Oryza sativa Os01g0883900 – Os01g0883900 protein

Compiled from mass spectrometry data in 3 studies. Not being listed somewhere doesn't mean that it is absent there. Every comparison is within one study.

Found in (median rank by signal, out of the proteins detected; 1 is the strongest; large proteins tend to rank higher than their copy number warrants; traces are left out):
shoot — #920 of 4300 (1 study)
shoot (Oryza sativa with Rhizoctonia solani) — #1600 of 4300 (1 study)
leaf — #2900 of 7700 (2 studies, 2800 to 3000)
seed — #3700 of 6000 (1 study)

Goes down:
leaves of two-week-old hydroponically grown rice plants | 150 mM NaCl (12 h) vs untreated | 1.9-fold (n=3)